== Saccharomyces cerevisiae NUM1, Nuclear migration protein NUM1 ==

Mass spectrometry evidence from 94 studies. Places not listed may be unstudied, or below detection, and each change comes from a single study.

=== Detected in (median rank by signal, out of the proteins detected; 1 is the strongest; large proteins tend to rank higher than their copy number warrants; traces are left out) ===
  colonies; no. 490 of 2500 (1 study)
  cultured cells; no. 710 of 3100 (77 studies, middle half 520 to 950)
  meiotic cells; no. 1300 of 2600 (1 study)

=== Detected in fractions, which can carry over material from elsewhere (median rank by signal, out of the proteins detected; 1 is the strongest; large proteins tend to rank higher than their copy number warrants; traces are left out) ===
  cultured cells, ER membranes, Rtn1 immunoisolation; no. 42 of 1600 (1 study)
  cultured cells, carbonate-washed membranes; no. 62 of 2900 (1 study)
  cultured cells, crude membranes; no. 110 of 3500 (1 study)
  cultured cells, nucleus; no. 190 of 3400 (1 study)
  cultured cells, ER membranes, Elo3 immunoisolation; no. 160 of 2100 (1 study)
  cultured cells, ribosomes; no. 230 of 1900 (1 study)
  cultured cells, chromatin; no. 410 of 4300 (2 studies, 120 to 700)
  cultured cells, vacuoles; no. 280 of 2100 (1 study)
  cultured cells, 1,000 g pellet; no. 460 of 3900 (1 study)
  cultured cells, 3,000 g pellet; no. 540 of 3900 (1 study)
  cultured cells, vacuolar membrane; no. 510 of 2600 (1 study)
  cultured cells, insoluble fraction; no. 550 of 3000 (2 studies, 340 to 760)
  cultured cells, soluble fraction; no. 520 of 2700 (1 study)
  cultured cells, mitochondria; no. 700 of 2900 (2 studies, 600 to 800)
  cultured cells, 6,000 g pellet; no. 940 of 4000 (1 study)

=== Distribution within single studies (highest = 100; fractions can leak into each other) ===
  fractions of cultured cells: ER membranes, Rtn1 immunoisolation 100, carbonate-washed membranes 39, crude membranes 26, whole 19
  fractions of cultured cells: 100 kDa filter retentate 100, 50 kDa filter retentate 73, 30 kDa filter retentate 48
  fractions of cultured cells: 1,000 g pellet 100, 3,000 g pellet 85, 6,000 g pellet 36, 12,000 g pellet 15, down to 78,000 g pellet 1

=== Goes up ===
  Saccharomyces cerevisiae chemostat cultures at dilution rate 0.2 per hour; nitrogen limitation (C/N 50) vs carbon limitation: 1.5× (n=2)
  Saccharomyces cerevisiae cells; 37 °C for 60 min vs 25 °C, Hsf1-depleted Msn2/4-deleted cells: 1.6× (n=3)

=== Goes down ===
  soluble fraction of Saccharomyces cerevisiae cultures; 46 °C for 10 min vs 25 °C: 3.8× (n=3)
  soluble fraction of Saccharomyces cerevisiae cultures; 46 °C for 30 min vs 25 °C: 11× (n=3)
  Saccharomyces cerevisiae cells; 42 °C for 60 min vs 25 °C, Hsf1-depleted Msn2/4-deleted cells: 3.2× (n=3)
  formaldehyde cross-linked total lysate (low-speed clarified) of Saccharomyces cerevisiae cells expressing Myc-tagged Tpk3; heat stress (39 C) vs unstressed: 1.5× (n=3)
  clarified lysate of Saccharomyces cerevisiae BY4742 cells from log-phase culture; desiccated and rehydrated soluble fraction vs total lysate: 2.3× (n=3)

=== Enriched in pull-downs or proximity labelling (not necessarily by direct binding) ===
  Xrn1-TAP affinity purifications from Saccharomyces cerevisiae (BY4741 background) vs total cell extracts of Saccharomyces cerevisiae Xrn1-TAP strain (BY4741 background); Xrn1-TAP eluate vs total cell extract, post-diauxic shift: 7.5× (n=3)
  anti-GFP pull-downs from Saccharomyces cerevisiae cells expressing GFP, induced with galactose for 5 h; GFP-Mrp17 pull-down vs GFP alone: 3.4× (n=4)

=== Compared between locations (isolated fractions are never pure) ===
  Saccharomyces cerevisiae cells expressing Elo3 bait grown in SCD complete medium; Elo3-isolated ER membranes vs whole cell lysate: 3.1× higher (n=3)
  Saccharomyces cerevisiae cells expressing Rtn1 bait grown in SCD complete medium; Rtn1-isolated ER membranes vs whole cell lysate: 3.2× higher (n=3)

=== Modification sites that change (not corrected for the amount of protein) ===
  S1464 phosphorylation (Q00402): Saccharomyces cerevisiae BY4741 cells; starvation vs exponential growth: 4× higher (n=2)
  S2108 phosphorylation (Q00402): Saccharomyces cerevisiae wild-type cells grown in synthetic dextrose complete medium; nitrogen starvation vs exponential growth, wild type: 1.6× lower (n=6)
  S2197 phosphorylation (Q00402): Saccharomyces cerevisiae cells grown in SD medium; 8 days of starvation vs exponential growth, both untreated: 1.6× lower (n=3)
  S2197 phosphorylation (Q00402): Saccharomyces cerevisiae cells grown in SD medium; heat shock vs exponential growth, both untreated: 2.7× lower (n=3)
  S2197 phosphorylation (Q00402): Saccharomyces cerevisiae BY4741 cells; starvation vs exponential growth: 5.7× higher (n=2)
  S2217 phosphorylation (Q00402): Saccharomyces cerevisiae BY4741 cells; starvation vs exponential growth: 1.7× lower (n=2)
  S2220 phosphorylation (Q00402): Saccharomyces cerevisiae BY4741 cells; starvation vs exponential growth: 2.1× lower (n=2)
  S2220 and/or S2221 phosphorylation (Q00402): Saccharomyces cerevisiae cells grown in SD medium; 8 days of starvation vs exponential growth, both untreated: 2.5× higher (n=3)
  S2353 phosphorylation (Q00402): Saccharomyces cerevisiae BY4741 cells; starvation vs exponential growth: 2× lower (n=2)
  S2424 phosphorylation (Q00402): Saccharomyces cerevisiae cells grown in SD medium; 8 days of starvation vs exponential growth, both untreated: quantified only in day 8 untreated (n=3)
  S2424 phosphorylation (Q00402): Saccharomyces cerevisiae cells grown in SD medium; heat shock vs exponential growth, both untreated: quantified only in heat shock untreated (n=3)
  S2494 phosphorylation (Q00402): Saccharomyces cerevisiae BY4741 cells; starvation vs exponential growth: 5.8× lower (n=2)
  S2516 phosphorylation (Q00402): Saccharomyces cerevisiae wild-type cells grown in synthetic dextrose complete medium; nitrogen starvation vs exponential growth, wild type: 1.7× lower (n=6)
  S2545 phosphorylation (Q00402): Saccharomyces cerevisiae BY4741 cells; starvation vs exponential growth: 4.3× lower (n=2)
  S357 phosphorylation (Q00402): Saccharomyces cerevisiae cells grown in SD medium; 8 days of starvation vs exponential growth, both untreated: quantified only in day 8 untreated (n=3)
  S62 phosphorylation (Q00402): Saccharomyces cerevisiae BY4741 cells; starvation vs exponential growth: 2.1× lower (n=2)
  S648 phosphorylation (Q00402): Saccharomyces cerevisiae cells grown in SD medium; heat shock vs exponential growth, both untreated: quantified only in heat shock untreated (n=3)
  S658 phosphorylation (Q00402): Saccharomyces cerevisiae cells grown in SD medium; 8 days of starvation vs exponential growth, both untreated: quantified only in day 8 untreated (n=3)